## SDF2 stromal cell-derived factor 2, Sus scrofa

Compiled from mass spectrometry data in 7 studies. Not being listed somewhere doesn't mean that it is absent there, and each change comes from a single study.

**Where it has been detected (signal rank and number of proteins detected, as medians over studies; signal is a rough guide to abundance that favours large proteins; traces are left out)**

  granulosa cells | rank 1000 of 4300 (1 study)
  pancreas | rank 2100 of 6000 (1 study)
  anterior pituitary cells | rank 2700 of 6400 (1 study)
  pancreatic ductal organoids | rank 3000 of 8300 (1 study)
  left atrium | rank 2600 of 5200 (1 study)
  right atrium | rank 2600 of 5200 (1 study)
  left ventricle | rank 2600 of 5000 (1 study)
  right ventricle | rank 2600 of 5000 (1 study)
  endometrium | rank 3100 of 5100 (1 study)
  longissimus dorsi muscle | rank 3400 of 5100 (1 study)

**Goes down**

  6 months vs 0 months old, small-body Lijiang pigs [longissimus dorsi muscle of small-body Lijiang pigs]: 1.6-fold (n=3)